# Ephrin B2 (Efnb2) in Rattus norvegicus [B2B9A9]

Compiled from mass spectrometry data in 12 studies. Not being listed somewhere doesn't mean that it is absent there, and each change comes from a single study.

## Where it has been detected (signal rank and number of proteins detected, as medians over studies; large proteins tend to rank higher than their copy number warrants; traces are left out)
- urine	#430 of 1900 (1 study)
- cortical neurons	#2200 of 4700 (1 study)
- medial prefrontal cortex	#2400 of 4500 (1 study)
- frontal cortex	#3200 of 6700 (1 study)
- brain	#3100 of 5700 (2 studies, 2300 to 3900)
- kidney tubules	#3600 of 5900 (1 study)
- nucleus accumbens	#3600 of 5900 (2 studies, 2600 to 4600)
- glomerulus	#3800 of 6200 (1 study)
- hippocampus	#4800 of 8500 (2 studies, 4400 to 5200)
- neurointermediate lobe of pituitary	#4600 of 7000 (1 study)
- cultured neuronal cells	#4400 of 6300 (1 study)

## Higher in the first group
- NHE6 knockout vs wild type — hippocampus of 8.5-month-old male rats — 1.6x (n=7)

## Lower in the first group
- 1 day of differentiation vs undifferentiated myoblasts — membrane-enriched fraction of rat L6 myoblast cell line differentiated into myotubes — 1.5x (n=3)
- 3 days of differentiation vs undifferentiated myoblasts — membrane-enriched fraction of rat L6 myoblast cell line differentiated into myotubes — 1.9x (n=3)
- 7-day myotubes vs undifferentiated myoblasts — membrane-enriched fraction of rat L6 myoblast cell line differentiated into myotubes — 2.4x (n=3)